# Homo sapiens ARMC12 (Armadillo repeat-containing protein 12)

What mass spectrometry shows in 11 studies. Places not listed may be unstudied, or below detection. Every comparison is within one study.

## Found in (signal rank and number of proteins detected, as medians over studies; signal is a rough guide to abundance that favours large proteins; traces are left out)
• sperm; rank 290 of 2600 (9 studies, middle half 160 to 360)
• semen; rank 370 of 1800 (1 study)
• seminal plasma; rank 470 of 780 (1 study)
• testis; rank 2700 of 5700 (1 study)

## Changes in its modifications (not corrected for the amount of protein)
• Y29 and/or Y32 phosphorylation (Q5T9G4): monkeypox virus infection (24 h) vs mock, in human foreskin fibroblast HFF-1 cells: 1.7-fold lower (n=5)